PBANKA_1355100 – 40S ribosomal protein S6, putative, Plasmodium berghei

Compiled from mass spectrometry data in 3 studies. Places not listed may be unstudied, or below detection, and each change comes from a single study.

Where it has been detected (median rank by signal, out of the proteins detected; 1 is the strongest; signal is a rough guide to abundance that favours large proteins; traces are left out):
zygotes	rank 180 of 1200 (1 study)
schizonts	rank 680 of 1800 (1 study)
salivary gland (Anopheles gambiae with Plasmodium berghei)	rank 1600 of 3000 (1 study)

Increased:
Plasmodium berghei infection vs uninfected — salivary glands of adult female Anopheles gambiae mosquitoes — quantified only in P. berghei infected (n=3)